**moaD (Molybdopterin synthase sulfur carrier subunit) in Bordetella pertussis**

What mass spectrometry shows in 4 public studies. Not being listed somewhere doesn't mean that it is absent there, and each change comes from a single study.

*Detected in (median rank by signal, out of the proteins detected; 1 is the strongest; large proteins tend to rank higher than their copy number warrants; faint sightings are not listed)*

• cultured cells: no. 660 of 1500 (3 studies, 600 to 790)

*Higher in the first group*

• Bordetella pertussis Tohama I cultured in Steiner-Scholte medium; hfq deletion vs wild type, both in iron-replete medium: quantified only in hfq mutant iron-replete (n=4)
• Bordetella pertussis Tohama I cultured in Steiner-Scholte medium; hfq deletion vs wild type, both in iron-depleted medium: 2× (n=4)
• Bordetella pertussis Tohama I cultured in Steiner-Scholte medium; iron-depleted vs iron-replete medium, wild type: quantified only in WT iron-depleted (n=4)
• Bordetella pertussis Tohama I bacterial cells grown in Stainer-Scholte medium; JN1 rplN 5'-UTR mutant vs wild type: 1.5× (n=3)